**Rattus norvegicus Stk33 – Serine/threonine kinase 33**

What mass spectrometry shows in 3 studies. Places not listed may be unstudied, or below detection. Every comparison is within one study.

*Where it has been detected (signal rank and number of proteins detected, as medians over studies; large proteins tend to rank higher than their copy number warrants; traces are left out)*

spermatids | no. 180 of 4200 (1 study)
spermatocytes | no. 280 of 4300 (1 study)
Sertoli cells | no. 1200 of 4400 (1 study)
testis | no. 2300 of 4400 (2 studies, 2200 to 2500)

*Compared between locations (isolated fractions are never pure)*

testis vs kidney, in Rattus norvegicus: quantified only in testis (n=4)